**SLC27A4, AMP-binding domain-containing protein in Gallus gallus**

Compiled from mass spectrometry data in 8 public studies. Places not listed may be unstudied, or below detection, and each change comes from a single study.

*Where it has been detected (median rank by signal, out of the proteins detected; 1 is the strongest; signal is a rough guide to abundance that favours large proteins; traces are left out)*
- liver	rank 820 of 5300 (1 study)
- brain	rank 1100 of 6300 (1 study)
- embryonic fibroblasts	rank 670 of 2300 (1 study)
- DT40 cells	rank 1500 of 4100 (1 study)
- chondrogenic micromass culture	rank 2000 of 5900 (1 study)
- midbrain	rank 2100 of 5800 (1 study)
- bursa of Fabricius (Gallus gallus with Reticuloendotheliosis virus)	rank 2300 of 5600 (1 study)

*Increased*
- chondrogenic micromass cultures from chicken embryonic limb bud chondroprogenitor cells | day 15 vs day 1 of chondrogenic culture | 1.8× (n=3)

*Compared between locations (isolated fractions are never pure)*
- Gallus gallus embryo cells | migrasomes (collagen) vs cell body | 3× higher (n=3)